**Sec13 – Protein SEC13 homolog, Drosophila melanogaster**

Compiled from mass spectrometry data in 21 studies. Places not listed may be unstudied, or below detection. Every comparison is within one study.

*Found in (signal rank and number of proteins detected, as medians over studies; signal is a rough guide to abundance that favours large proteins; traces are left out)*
* male accessory gland [no. 410 of 1500 (1 study)]
* S2R+ cells [no. 790 of 4200 (1 study)]
* preblastoderm embryo extract [no. 690 of 2500 (1 study)]
* whole body [no. 1300 of 4900 (2 studies, 1100 to 1500)]
* S2 cells (Drosophila melanogaster with Cricket paralysis virus) [no. 680 of 1400 (1 study)]
* testis [no. 1400 of 5700 (1 study)]
* midgut [no. 830 of 1900 (2 studies, 780 to 880)]
* prepupa [no. 1600 of 6900 (1 study)]
* S2 cells [no. 730 of 1400 (1 study)]
* head [no. 1400 of 4600 (4 studies, 330 to 1700)]
* larva [no. 1700 of 5100 (2 studies, 1300 to 2100)]
* embryo [no. 1100 of 1600 (1 study)]
* flight muscle [no. 1400 of 2200 (1 study)]

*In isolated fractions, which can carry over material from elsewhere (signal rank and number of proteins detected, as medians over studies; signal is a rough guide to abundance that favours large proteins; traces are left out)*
* embryo, nucleus [no. 160 of 3600 (1 study)]
* L2-4 cells, chromatin [no. 190 of 3400 (1 study)]
* L2-4 cells, soluble nuclear extract [no. 230 of 3800 (1 study)]
* L2-4 cells, cytoplasm [no. 220 of 3300 (1 study)]
* L2-4 cells, final pellet [no. 220 of 3300 (1 study)]
* L2-4 cells, membranes [no. 300 of 3900 (1 study)]
* embryo, nuclear matrix [no. 190 of 1300 (1 study)]
* S2 cells, lipid droplets [no. 440 of 4100 (1 study)]
* Kc167 cells, nucleus [no. 770 of 3600 (1 study)]

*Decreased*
* nuclear matrix isolated from nuclei of Drosophila melanogaster embryos | RNase A treatment vs untreated, both with nuclear stabilization | 3.6-fold (n=2)